== Tmod3 (Tropomodulin-3), Mus musculus (entries 1 to 216 of 432) ==

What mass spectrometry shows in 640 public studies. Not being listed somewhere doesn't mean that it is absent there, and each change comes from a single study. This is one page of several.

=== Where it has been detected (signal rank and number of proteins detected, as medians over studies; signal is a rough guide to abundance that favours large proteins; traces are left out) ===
- glomeruli | rank 180 of 9700 (1 study)
- kidney glomerulus | rank 180 of 8800 (1 study)
- cardiac endothelial cells | rank 180 of 2100 (1 study)
- Renca cells | rank 130 of 920 (1 study)
- mesangial cells | rank 260 of 3500 (1 study)
- glomerulus | rank 320 of 4200 (5 studies, 44 to 490)
- intestinal crypts | rank 310 of 4100 (1 study)
- colon epithelium (Mus musculus with Citrobacter rodentium) | rank 390 of 6300 (1 study)
- calvarial osteoblasts | rank 360 of 4800 (1 study)
- liver-recruited macrophages | rank 360 of 4600 (1 study)
- podocytes | rank 410 of 5500 (2 studies, 190 to 630)
- hematopoietic stem cells | rank 400 of 5100 (2 studies, 300 to 490)
- lung fibroblasts | rank 480 of 7100 (1 study)
- peritoneal exudate cells | rank 390 of 4700 (1 study)
- femur | rank 460 of 6200 (1 study)
- renal proximal tubule cells | rank 260 of 2000 (1 study)
- blood basophils | rank 380 of 3700 (1 study)
- B cells | rank 510 of 6000 (3 studies, 400 to 2000)
- peritoneal macrophages | rank 550 of 6800 (1 study)
- bone marrow neutrophils | rank 420 of 4000 (3 studies, 340 to 950)
- cecal submucosal edema | rank 310 of 2100 (1 study)
- pancreatic cancer organoids | rank 490 of 5100 (1 study)
- monocytic MDSCs | rank 310 of 1900 (1 study)
- mast cells | rank 580 of 6600 (1 study)
- cerebral microvessels | rank 340 of 2300 (1 study)
- Hepa 1-6 cells | rank 560 of 6100 (2 studies, 310 to 820)
- pelvis | rank 580 of 6100 (1 study)
- forearm bone | rank 610 of 6400 (1 study)
- skin fibroblasts | rank 560 of 5400 (1 study)
- colon epithelial cells | rank 530 of 4700 (5 studies, 530 to 1500)
- LM3 cells | rank 590 of 5800 (1 study)
- spleen B cells | rank 610 of 5900 (2 studies, 550 to 660)
- hepatoma cells | rank 750 of 8600 (1 study)
- lung | rank 600 of 5400 (20 studies, middle half 330 to 820)
- sublingual gland | rank 520 of 3900 (1 study)
- glomerular endothelial cells | rank 570 of 4000 (1 study)
- kidney medullary cells | rank 590 of 4200 (1 study)
- CD4+ T cells | rank 710 of 6100 (9 studies, middle half 530 to 830)
- intestine | rank 800 of 7600 (3 studies, 390 to 830)
- C2C12 cells | rank 730 of 6100 (2 studies, 87 to 1400)
- peritoneal mast cells | rank 640 of 4700 (1 study)
- small cell lung cancer cells | rank 730 of 5700 (1 study)
- TtT/GF cells | rank 430 of 2000 (1 study)
- blood progenitor cells | rank 880 of 8300 (1 study)
- pancreatic cancer cells | rank 820 of 7100 (1 study)
- gastric epithelial cells | rank 660 of 4400 (1 study)
- spleen T cells | rank 570 of 3300 (1 study)
- Th17 cells | rank 680 of 4600 (2 studies, 650 to 710)
- alveolar macrophages | rank 640 of 4000 (1 study)
- CD8+ T cells | rank 810 of 6500 (15 studies, middle half 720 to 1200)
- iKras PDAC cells | rank 720 of 5100 (1 study)
- T cells | rank 720 of 5100 (4 studies, 580 to 1000)
- lymph node T cells | rank 850 of 7000 (1 study)
- alveolar type 2 cells | rank 630 of 3700 (1 study)
- gonadal white adipocytes | rank 900 of 7600 (1 study)
- liver sinusoidal endothelial cells | rank 840 of 6500 (1 study)
- KP-1 cells | rank 620 of 3600 (1 study)
- immortalized bone marrow-derived macrophages | rank 690 of 4400 (5 studies, 440 to 1800)
- mIMCD-3 cells | rank 740 of 5100 (2 studies, 500 to 980)
- cytotoxic T cells | rank 840 of 6600 (5 studies, 650 to 1100)
- KPK cells | rank 630 of 3700 (1 study)
- type II pneumocytes | rank 420 of 1600 (1 study)
- Hoxb8-derived macrophages | rank 750 of 5100 (2 studies, 680 to 830)
- macrophages | rank 780 of 5500 (2 studies, 520 to 1000)
- intestinal epithelial cells | rank 900 of 7300 (1 study)
- splenic red pulp macrophages | rank 850 of 6400 (1 study)
- spleen | rank 830 of 6100 (13 studies, middle half 660 to 1400)
- fibroblasts | rank 850 of 6400 (2 studies, 560 to 1100)
- calvaria | rank 720 of 4600 (1 study)
- RAW264.7 cells | rank 760 of 4900 (5 studies, 340 to 1300)
- lung adenocarcinoma cells | rank 820 of 5500 (1 study)
- Hoxb8-derived neutrophils | rank 690 of 3900 (1 study)
- jejunum | rank 820 of 5400 (3 studies, 590 to 3600)
- bone marrow monocytes | rank 730 of 4100 (1 study)
- preosteoclasts | rank 850 of 5600 (1 study)
- mammary tumor cells | rank 600 of 2800 (2 studies, 490 to 710)
- bEnd.3 cells | rank 840 of 5300 (2 studies, 580 to 1100)
- natural killer cells | rank 780 of 4600 (2 studies, 610 to 950)
- submandibular gland | rank 720 of 3900 (1 study)
- bone marrow-derived dendritic cells (Mus musculus with Murine coronavirus) | rank 590 of 2600 (1 study)
- ML-1 cells | rank 980 of 7000 (1 study)
- C2C12 myoblasts | rank 490 of 1700 (1 study)
- pericytes | rank 840 of 5000 (1 study)
- bone marrow-derived dendritic cells | rank 640 of 2900 (2 studies, 590 to 690)
- marginal zone B cells | rank 840 of 4900 (1 study)
- splenic marginal zone B cells | rank 840 of 4900 (1 study)
- cultured microglia | rank 1000 of 7000 (1 study)
- epididymal white adipose tissue | rank 840 of 4800 (5 studies, 700 to 1400)
- NIH-3T3 cells | rank 850 of 4900 (7 studies, 570 to 1500)
- trachea | rank 440 of 1300 (1 study)
- bone marrow-derived macrophages | rank 730 of 3600 (13 studies, middle half 670 to 870)
- lung neutrophils | rank 780 of 4000 (2 studies, 330 to 1200)
- cochlea | rank 440 of 1300 (1 study)
- large intestine | rank 1100 of 7300 (1 study)
- MEF cells | rank 890 of 5100 (1 study)
- gonadal adipose tissue | rank 1000 of 6400 (1 study)
- preMegE bone marrow progenitors | rank 820 of 4200 (1 study)
- CLU177 cells | rank 820 of 4100 (1 study)
- synovial fluid | rank 570 of 2000 (1 study)
- skeletal muscle endothelial cells | rank 370 of 810 (1 study)
- heart endothelial cells | rank 380 of 820 (1 study)
- activated B cells | rank 1200 of 7800 (2 studies, 1000 to 1300)
- lung endothelial cells | rank 410 of 900 (1 study)
- embryonic fibroblasts | rank 960 of 4800 (26 studies, middle half 830 to 1200)
- colon absorptive progenitor cells | rank 560 of 1600 (1 study)
- muscle-tendon junction | rank 810 of 3400 (1 study)
- activated splenocytes | rank 980 of 5000 (1 study)
- T-cell blasts | rank 900 of 4100 (1 study)
- colon enterocytes | rank 550 of 1500 (1 study)
- naive CD4+ T cells | rank 800 of 3100 (3 studies, 520 to 1700)
- ileum | rank 1100 of 6100 (1 study)
- paw skin | rank 1200 of 6900 (2 studies, 1100 to 1300)
- stomach | rank 1300 of 7700 (3 studies, 1000 to 1300)
- kidney tubules | rank 1100 of 6100 (2 studies, 1100 to 1200)
- intestinal organoids | rank 980 of 4600 (3 studies, 770 to 1200)
- kidney | rank 1000 of 5200 (22 studies, middle half 680 to 1300)
- Th2 cells | rank 1200 of 7200 (2 studies, 910 to 1600)
- CT26 cells | rank 670 of 2100 (1 study)
- bone marrow pro/pre-B cells | rank 950 of 4200 (1 study)
- reprogrammed hepatocytes | rank 910 of 3800 (1 study)
- Pfa1 cells | rank 940 of 4100 (1 study)
- activated T cells | rank 700 of 2300 (1 study)
- forepaw | rank 870 of 3500 (1 study)
- osteoclasts | rank 870 of 3400 (1 study)
- brain endothelial cells | rank 820 of 3100 (7 studies, 230 to 1700)
- colon crypt stem cells | rank 600 of 1600 (1 study)
- small intestine | rank 1200 of 6000 (2 studies, 670 to 1700)
- distal colon | rank 1200 of 6000 (1 study)
- posterior presomitic mesoderm | rank 1300 of 7400 (1 study)
- pancreatic epithelial cells | rank 1100 of 5400 (1 study)
- embryo head | rank 1300 of 7400 (1 study)
- granulosa cells | rank 860 of 3200 (1 study)
- somites | rank 1300 of 7500 (1 study)
- thymus | rank 1400 of 7800 (3 studies, 860 to 1500)
- blastocyst | rank 1000 of 4400 (3 studies, 240 to 1100)
- liver endothelial cells | rank 990 of 4100 (1 study)
- fetal liver HSPCs | rank 950 of 3800 (1 study)
- cortical projection neurons | rank 590 of 1400 (1 study)
- visceral adipose tissue | rank 1200 of 6300 (2 studies, 1000 to 1500)
- anterior presomitic mesoderm | rank 1400 of 7500 (1 study)
- cortical thymic epithelial cells | rank 850 of 2900 (1 study)
- hematopoietic progenitor cells | rank 1300 of 6600 (1 study)
- BMA3.1A7 cells | rank 1200 of 5500 (1 study)
- pulmonary artery smooth muscle cells | rank 750 of 2200 (1 study)
- diaphragm | rank 1200 of 6100 (1 study)
- splenic CD4+ T cells | rank 660 of 1700 (1 study)
- induced regulatory T cells | rank 980 of 3800 (1 study)
- E0771 cells | rank 1200 of 6000 (1 study)
- AML12 cells | rank 1000 of 4100 (3 studies, 730 to 1300)
- IMG microglial cells | rank 1400 of 7700 (2 studies, 800 to 2100)
- MutuDC cells | rank 1300 of 6400 (1 study)
- proximal colon | rank 1200 of 5900 (1 study)
- forebrain | rank 1400 of 7600 (1 study)
- pre-B cells | rank 910 of 3000 (2 studies, 560 to 1300)
- leukemia stem cells | rank 1300 of 6100 (2 studies, 1000 to 1600)
- AML cells | rank 1300 of 5600 (1 study)
- cecum | rank 1100 of 4200 (1 study)
- MH22a cells | rank 1400 of 6300 (1 study)
- bone marrow | rank 1100 of 4400 (4 studies, 740 to 2600)
- colon secretory progenitor cells | rank 580 of 1100 (1 study)
- sciatic nerve | rank 1300 of 5500 (6 studies, 820 to 1700)
- lung tumor | rank 1200 of 5000 (2 studies, 580 to 1900)
- Hoxb8-FL cells | rank 900 of 2600 (1 study)
- late 1-cell embryo | rank 1300 of 5200 (2 studies, 1100 to 1400)
- preCFU-E bone marrow progenitors | rank 1200 of 4400 (1 study)
- B16-F10 cells | rank 1500 of 7400 (1 study)
- immortalized macrophages | rank 1000 of 3400 (2 studies, 660 to 1400)
- back skin | rank 1100 of 3600 (1 study)
- cornea | rank 530 of 880 (1 study)
- tear fluid | rank 660 of 1300 (2 studies, 600 to 710)
- primary hepatocytes | rank 1300 of 4900 (2 studies, 920 to 1600)
- Ba/F3 cells | rank 1300 of 4900 (3 studies, 1200 to 2300)
- colonic mucus | rank 720 of 1500 (1 study)
- colon (Mus musculus with Citrobacter rodentium) | rank 1300 of 4700 (1 study)
- lymph node fibroblastic reticular cells | rank 980 of 2800 (1 study)
- late 2-cell embryo | rank 1300 of 5200 (2 studies, 1200 to 1500)
- abscess interface (Mus musculus with Staphylococcus aureus) | rank 880 of 2200 (1 study)
- BV-2 cells | rank 1500 of 6000 (5 studies, 870 to 1500)
- morula | rank 1200 of 4300 (2 studies, 1200 to 1300)
- CGR8 cells | rank 1500 of 6000 (1 study)
- subcutaneous white adipose tissue | rank 1500 of 6100 (3 studies, 1000 to 2000)
- NCU10K cells | rank 1100 of 3600 (1 study)
- Hoxb8 progenitor cells | rank 1300 of 4800 (1 study)
- aorta | rank 1100 of 3600 (5 studies, 790 to 1200)
- aortic arch | rank 840 of 1900 (2 studies, 610 to 1100)
- MII oocytes | rank 1400 of 5200 (2 studies, 1300 to 1500)
- cornea (Mus musculus with Homo sapiens) | rank 550 of 830 (1 study)
- Pfa1 embryonic fibroblasts | rank 860 of 1900 (1 study)
- liver | rank 1400 of 4800 (83 studies, middle half 1100 to 1900)
- ovary | rank 1600 of 6900 (2 studies, 1600 to 1700)
- GT1-7 cells | rank 1200 of 3700 (1 study)
- LLC cells | rank 1500 of 5500 (1 study)
- hepatocytes | rank 1300 of 3900 (5 studies, 530 to 2200)
- skin | rank 1000 of 2700 (3 studies, 480 to 1100)
- subcutaneous adipose tissue | rank 1600 of 6200 (2 studies)
- colon | rank 1200 of 3400 (11 studies, middle half 1000 to 1500)
- adipose tissue | rank 1700 of 6500 (1 study)
- brown adipose tissue | rank 1400 of 4600 (9 studies, middle half 1300 to 1600)
- kidney abscess (Mus musculus with Staphylococcus aureus) | rank 950 of 2100 (1 study)
- neocortex | rank 1500 of 5100 (1 study)
- tendon | rank 1100 of 3000 (2 studies, 830 to 1500)
- MPC3 cells | rank 1100 of 2500 (1 study)
- circle of Willis | rank 1300 of 4000 (1 study)
- muscle | rank 1300 of 3500 (2 studies, 610 to 1900)
- prostate | rank 1200 of 3100 (2 studies)
- kidney cortex | rank 880 of 1700 (2 studies, 700 to 1100)
- spinal cord neural stem cells | rank 1600 of 5400 (1 study)
- 3T3-L1 adipocytes | rank 1200 of 3000 (1 study)
- J774A.1 cells | rank 1700 of 5900 (1 study)
- hepatocellular carcinoma tumor | rank 720 of 1100 (1 study)
- bone marrow-derived macrophages (Mus musculus with Mycobacterium avium) | rank 1000 of 2100 (1 study)
- pancreas | rank 1900 of 7400 (2 studies, 1800 to 2000)
- astrocytes | rank 1800 of 6800 (2 studies, 780 to 2800)
- primary myoblasts | rank 1600 of 5000 (2 studies, 1300 to 1800)
- tenocytes | rank 1700 of 6200 (1 study)
- Paneth cells | rank 1500 of 4600 (1 study)